**TBC1D4 TBC1 domain family member 4 in Homo sapiens (entries 1 to 230 of 692)**

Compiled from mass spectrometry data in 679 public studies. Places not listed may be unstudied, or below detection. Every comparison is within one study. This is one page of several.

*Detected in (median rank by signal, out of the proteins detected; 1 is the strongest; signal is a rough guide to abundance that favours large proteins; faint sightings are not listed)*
SW1463 cells — no. 620 of 8600 (1 study)
JJN-3 cells — no. 740 of 8400 (1 study)
giant cell tumor of bone cells — no. 700 of 7000 (1 study)
Caco-2 cells — no. 780 of 5700 (4 studies, 130 to 2500)
NCM460 cells — no. 410 of 1300 (1 study)
K029A cells — no. 910 of 6600 (1 study)
92-1 cells — no. 630 of 2900 (1 study)
adrenal gland — no. 970 of 6300 (3 studies, 770 to 1500)
osteosarcoma cells — no. 1000 of 7100 (1 study)
LS180 cells — no. 1400 of 11000 (1 study)
embryoid bodies — no. 1100 of 7200 (1 study)
decidua — no. 590 of 1900 (1 study)
KG-1 cells — no. 1100 of 6000 (1 study)
kidney cortex — no. 1100 of 6200 (1 study)
MEL202 R625G-DEG cells — no. 1200 of 7900 (1 study)
143B cells — no. 940 of 4500 (1 study)
lentoid bodies — no. 1300 of 8700 (1 study)
NALM-6 cells — no. 1300 of 8100 (1 study)
Caco-2 cells (Homo sapiens with Severe acute respiratory syndrome coronavirus 2) — no. 990 of 4900 (3 studies, 420 to 2500)
mesenchymal stem cells — no. 1200 of 6900 (2 studies, 880 to 1500)
MelJuSo cells — no. 1200 of 6700 (1 study)
SK-MEL-28 cells — no. 1600 of 11000 (1 study)
kidney tubulointerstitium — no. 1300 of 6800 (1 study)
monocyte-derived mature dendritic cells — no. 970 of 3900 (1 study)
GP2d cells — no. 1200 of 6200 (1 study)
dental plaque (microbial community with Homo sapiens) — no. 780 of 2500 (1 study)
VL-17A cells — no. 1300 of 6100 (1 study)
TEX cells — no. 1400 of 6800 (1 study)
HL-60 cells — no. 1300 of 5700 (3 studies, 1200 to 1900)
HCT-15 cells — no. 1300 of 5400 (1 study)
UPMD2 cells — no. 970 of 3200 (1 study)
skin tumor — no. 1400 of 6500 (1 study)
Hs 578T cells — no. 1300 of 5500 (1 study)
Ramos cells — no. 1300 of 5500 (4 studies, 980 to 1600)
293T cells — no. 1600 of 7600 (1 study)
KM12SM cells — no. 1500 of 6700 (1 study)
293T cells (Homo sapiens with Severe acute respiratory syndrome coronavirus 2) — no. 1600 of 7600 (1 study)
WM239A cells — no. 1600 of 7200 (1 study)
SET-2 cells — no. 1400 of 5900 (1 study)
KG-1a cells — no. 1500 of 6000 (1 study)
OCI-Ly1 cells — no. 1700 of 7900 (1 study)
KM12L4a cells — no. 1500 of 5600 (1 study)
colon organoids — no. 1400 of 5400 (2 studies, 1000 to 1900)
KM12C cells — no. 1600 of 6800 (1 study)
iPSC-derived microglia — no. 1600 of 6700 (2 studies, 840 to 2400)
UM-UC-3 cells — no. 1300 of 4100 (2 studies, 1100 to 1500)
colorectal cancer organoids — no. 1600 of 6300 (2 studies, 750 to 2500)
hTERT RPE-1 cells — no. 1700 of 7100 (3 studies, 680 to 3100)
LM2 cells — no. 1800 of 7400 (1 study)
HEK293T cells (Homo sapiens with Human immunodeficiency virus 2) — no. 610 of 890 (1 study)
A-498 cells — no. 1800 of 7400 (1 study)
liver sinusoidal endothelial cells — no. 1700 of 6800 (1 study)
iPSC-derived macrophages — no. 1800 of 7200 (2 studies)
heart left ventricle — no. 1600 of 5500 (3 studies, 950 to 2200)
endothelial cells — no. 1400 of 4300 (1 study)
SNU-C5 cells (Homo sapiens with Escherichia coli) — no. 2000 of 9100 (1 study)
bone marrow mesenchymal stem cells — no. 1800 of 7100 (1 study)
ME-1 cells — no. 1600 of 5800 (1 study)
GSC456 glioblastoma stem cells — no. 1800 of 7000 (1 study)
cultured adipocytes — no. 1700 of 6000 (1 study)
saliva — no. 720 of 1000 (1 study)
PEO1 cells — no. 1800 of 6300 (1 study)
SNU-C5 cells — no. 2000 of 8000 (1 study)
aortic endothelial cells — no. 1800 of 6100 (2 studies, 740 to 2800)
HEL92.1.7 cells — no. 1700 of 5800 (1 study)
KBM-7 cells — no. 2000 of 7500 (1 study)
foreskin fibroblasts — no. 1900 of 7200 (1 study)
exocrine pancreas parenchyma — no. 1800 of 5900 (1 study)
mesangial cells — no. 1900 of 6800 (1 study)
interventricular septum — no. 1700 of 5400 (1 study)
trophectoderm-like cells — no. 2200 of 8600 (1 study)
BE(2)-C cells — no. 1800 of 5400 (2 studies, 1300 to 2300)
SaOS-2 cells — no. 1800 of 5400 (2 studies, 1500 to 2000)
right atrium — no. 1700 of 5200 (2 studies, 1300 to 2200)
pancreatic stroma — no. 1800 of 5300 (1 study)
Kasumi-1 cells — no. 1600 of 4500 (3 studies, 1200 to 1700)
fibroblasts (Homo sapiens with Murine respirovirus) — no. 2100 of 7300 (1 study)
Flp-In 293 cells — no. 2100 of 7700 (1 study)
HepG2 cells — no. 2000 of 6700 (17 studies, middle half 1500 to 2400)
occipital cortex — no. 1500 of 3800 (1 study)
KCNR cells — no. 2300 of 8700 (1 study)
OV81.2 cells — no. 2100 of 7200 (1 study)
HEK293T cells (Homo sapiens with Severe acute respiratory syndrome coronavirus 2) — no. 1800 of 5200 (1 study)
HEK293T cells — no. 1900 of 5600 (39 studies, middle half 1400 to 2200)
PSN1 cells — no. 2400 of 8900 (1 study)
HEK293 cells — no. 2100 of 6800 (34 studies, middle half 1600 to 2700)
luminal progenitor cells — no. 2000 of 5800 (1 study)
Huh7 cells (Homo sapiens with Severe acute respiratory syndrome coronavirus 2) — no. 2200 of 7600 (1 study)
exocrine pancreas — no. 2100 of 6700 (1 study)
OVCAR-8 cells — no. 2100 of 6300 (2 studies, 2000 to 2200)
skin-derived mast cells — no. 1700 of 4100 (1 study)
HepAD38 cells — no. 1700 of 4400 (1 study)
granulosa cells — no. 1600 of 4000 (4 studies, 1400 to 2100)
SEM cells — no. 2300 of 8100 (1 study)
enteroids — no. 2100 of 6300 (1 study)
U937 cells — no. 1900 of 5400 (6 studies, 960 to 2200)
MOLT-4 cells — no. 2000 of 5600 (2 studies, 1900 to 2000)
BT-549 cells — no. 2200 of 7000 (3 studies, 1800 to 2900)
MEG-01 cells — no. 2300 of 7300 (2 studies, 1700 to 2800)
placenta barrier model — no. 2200 of 7000 (1 study)
cardiac organoids — no. 1900 of 5200 (2 studies, 1800 to 2100)
1321N1 cells — no. 2800 of 11000 (1 study)
HEK293 Flp-In cells — no. 2500 of 8400 (1 study)
synovial membrane — no. 2200 of 7000 (1 study)
1BR3-hTERT cells — no. 2300 of 7400 (1 study)
HT-29 cells — no. 2400 of 7500 (5 studies, 790 to 3500)
sperm — no. 1800 of 4500 (6 studies, 410 to 3200)
dermal lymphatic endothelial cells — no. 1900 of 4600 (1 study)
U1 cells (Homo sapiens with Human immunodeficiency virus 1) — no. 2200 of 6400 (1 study)
fibroblasts — no. 2300 of 7000 (2 studies, 2200 to 2400)
pancreas — no. 1800 of 4100 (2 studies, 450 to 3100)
HT-1080 cells — no. 2500 of 8200 (3 studies, 2200 to 2600)
MDA-MB-231 cells — no. 2100 of 5800 (20 studies, middle half 1600 to 2600)
induced pluripotent stem cells — no. 2400 of 7700 (14 studies, middle half 1800 to 3200)
left atrium — no. 2000 of 5300 (1 study)
AsPC-1 cells — no. 2000 of 5300 (2 studies, 1900 to 2100)
brain endothelial cells — no. 2600 of 8500 (1 study)
MD55A3 cells — no. 2400 of 7700 (1 study)
AGS cells — no. 2000 of 5300 (3 studies, 1400 to 2900)
RKO cells — no. 2100 of 5600 (8 studies, middle half 1600 to 2300)
H1299 cells — no. 2500 of 7500 (2 studies, 2100 to 2800)
OVCAR-3 cells — no. 2500 of 7300 (1 study)
SNU-387 cells — no. 2300 of 6300 (2 studies, 780 to 3800)
embryonic stem cells — no. 2600 of 8100 (4 studies, 1500 to 4200)
mature monocyte-derived dendritic cells — no. 1800 of 3800 (1 study)
T2 cells — no. 2000 of 4700 (1 study)
HD-MB03 cells — no. 1900 of 4300 (2 studies, 1500 to 2300)
HaCaT cells (Homo sapiens with Human alphaherpesvirus 1) — no. 2200 of 5800 (1 study)
RS4;11 cells — no. 2200 of 5800 (1 study)
NCI-H1568 cells — no. 2500 of 7200 (1 study)
D283 Med cells — no. 2900 of 9600 (1 study)
patient-derived tumoroids — no. 2400 of 6600 (1 study)
testis — no. 1300 of 2000 (1 study)
skeletal muscle — no. 2000 of 4400 (4 studies, 1600 to 2300)
UT-7 cells — no. 2300 of 5900 (1 study)
NCI-H929 cells — no. 2700 of 8500 (1 study)
EA.hy926 cells — no. 2600 of 7900 (2 studies, 2000 to 3300)
Flp-In T-REx 293 cells — no. 2700 of 8300 (1 study)
osteoblasts — no. 2500 of 7100 (1 study)
right ventricle myocardium — no. 1500 of 2600 (1 study)
HCT116 cells — no. 2300 of 6000 (24 studies, middle half 1800 to 2600)
esophagus — no. 2300 of 6000 (1 study)
LS174T cells — no. 2300 of 6000 (1 study)
U2OS cells — no. 2400 of 6700 (11 studies, middle half 2100 to 3400)
Mast97 cells — no. 2800 of 8700 (1 study)
colon goblet cells — no. 2500 of 6800 (1 study)
colorectal adenoma — no. 2400 of 6300 (2 studies)
liver endothelial cells — no. 2800 of 8400 (1 study)
skin fibroblasts — no. 2300 of 5700 (3 studies, 2200 to 2300)
cancer cell lines — no. 2500 of 6900 (2 studies, 2300 to 2800)
NB1 cells — no. 2800 of 8300 (2 studies, 1300 to 4300)
monocyte-derived mature dendritic cells (Homo sapiens with Human alphaherpesvirus 1) — no. 1900 of 3900 (1 study)
MM6 cells — no. 2400 of 5900 (1 study)
ovarian tumor — no. 2600 of 7300 (3 studies, 2000 to 4500)
mature monocyte-derived dendritic cells (Homo sapiens with human herpesvirus 1) — no. 1900 of 3800 (1 study)
white matter — no. 2600 of 6900 (1 study)
monocyte-derived mature dendritic cells (Homo sapiens with Human alphaherpesvirus 2) — no. 1900 of 3900 (1 study)
kidney endothelial cells — no. 2900 of 8500 (1 study)
prostate tumor orthograft (Homo sapiens with Mus musculus) — no. 1700 of 3000 (1 study)
soleus muscle — no. 2100 of 4700 (2 studies, 1900 to 2300)
left ventricle — no. 2200 of 5000 (5 studies, 1500 to 2700)
parietal cortex — no. 1900 of 3700 (1 study)
breast — no. 2600 of 6600 (2 studies, 2500 to 2600)
DLD-1 cells — no. 2200 of 4600 (7 studies, 1300 to 3700)
intestinal epithelial cell monolayers — no. 2300 of 5500 (1 study)
kidney tubular epithelial cells — no. 3000 of 9200 (1 study)
colon cancer cells — no. 2500 of 6100 (1 study)
HUVEC — no. 2500 of 6300 (6 studies, 1000 to 4000)
HaCaT cells — no. 2900 of 8400 (3 studies, 2100 to 5300)
pancreatic islets — no. 2400 of 5800 (2 studies, 1900 to 3000)
MFM223 and MDA-MB-231 cells — no. 2700 of 6900 (1 study)
mature monocyte-derived dendritic cells (Homo sapiens with human herpesvirus 2) — no. 2000 of 3800 (1 study)
heart — no. 2100 of 4200 (3 studies, 1700 to 2900)
paraganglioma — no. 1900 of 3500 (1 study)
OV231 cells — no. 2800 of 7200 (1 study)
RC-K8 cells — no. 2900 of 7800 (1 study)
Calu-3 cells — no. 2800 of 7400 (2 studies, 1400 to 4200)
myocardium — no. 2500 of 6000 (1 study)
umbilical vein endothelial cells — no. 2500 of 5900 (3 studies, 2100 to 3400)
prefrontal cortex — no. 3000 of 8500 (1 study)
HFFF-TERT fibroblasts (Homo sapiens with human cytomegalovirus) — no. 2500 of 5800 (1 study)
urothelial cells — no. 2800 of 7500 (1 study)
articular chondrocytes — no. 2800 of 7200 (1 study)
A1847 cells — no. 2200 of 4400 (1 study)
BxPC-3 cells — no. 1900 of 3300 (1 study)
prostate cancer organoids — no. 2800 of 7100 (1 study)
A673 cells — no. 2500 of 5900 (2 studies, 2300 to 2800)
HMC3 cells — no. 3000 of 8200 (1 study)
HFF-1 cells — no. 2100 of 4000 (3 studies, 1000 to 5300)
SW1990 cells — no. 2800 of 7000 (1 study)
kidney — no. 2200 of 4200 (4 studies, 2000 to 2300)
cultured cancer cells — no. 3000 of 8300 (1 study)
lung endothelial cells — no. 3100 of 8500 (1 study)
VCaP cells — no. 2800 of 7100 (1 study)
blood outgrowth endothelial cells — no. 3000 of 8300 (1 study)
brain microvascular endothelial cells — no. 2400 of 5100 (4 studies, 1600 to 3200)
OECM-1 cells — no. 2700 of 6700 (1 study)
MAST109 cells — no. 3100 of 8700 (1 study)
PLB-985 cells — no. 2600 of 5900 (1 study)
NT2-D1 cells — no. 2300 of 4800 (1 study)
A375R cells — no. 2500 of 5600 (1 study)
CA1 region of hippocampus — no. 2500 of 5300 (1 study)
endometrium — no. 2100 of 4000 (1 study)
left ventricle myocardium — no. 1800 of 2700 (1 study)
TIG-3 cells — no. 2800 of 6700 (1 study)
urothelial cells (Homo sapiens with BK polyomavirus) — no. 3000 of 7500 (1 study)
T-REx-293 cells — no. 2900 of 7100 (2 studies, 1800 to 3900)
HFFF2 cells — no. 2800 of 6700 (1 study)
dermal microvascular endothelial cells — no. 2800 of 6700 (2 studies, 1600 to 4000)
PC-3 cells — no. 3000 of 7500 (4 studies, 2200 to 4900)
Huh7 cells (Homo sapiens with MERS coronavirus) — no. 2900 of 6900 (1 study)
BT-474 cells — no. 2600 of 5800 (4 studies, 1600 to 4300)
CD8+ T cells — no. 1900 of 2900 (1 study)
A549 cells (Homo sapiens with Influenza B virus) — no. 2500 of 5300 (1 study)
kidney tubules — no. 2400 of 5000 (1 study)
epidermis — no. 1800 of 2600 (1 study)
HMy2.C1R cells — no. 3100 of 7700 (1 study)
cardiac endothelial cells — no. 3200 of 8400 (1 study)
Mono-Mac-6 cells — no. 2700 of 6000 (1 study)
SW480 cells — no. 2900 of 6900 (7 studies, 850 to 4300)
Ishikawa cells — no. 2900 of 6800 (1 study)
Huh7 cells — no. 3100 of 7600 (7 studies, 1200 to 4800)
intrahepatic cholangiocarcinoma cell lines — no. 1800 of 2700 (1 study)
MO3.13 cells — no. 2000 of 3100 (1 study)
tumor-associated macrophages — no. 2400 of 4700 (2 studies, 1700 to 3200)
HFFF2 cells (Homo sapiens with Human betaherpesvirus 5) — no. 3000 of 6800 (1 study)
iPSC-derived endothelial cells — no. 2900 of 6700 (1 study)
fibroblasts (Homo sapiens with human cytomegalovirus) — no. 2900 of 6600 (1 study)
A549-ACE2 cells (Homo sapiens with Severe acute respiratory syndrome coronavirus 2) — no. 2700 of 5700 (2 studies, 1700 to 3800)
cultured breast cell line — no. 3000 of 6900 (1 study)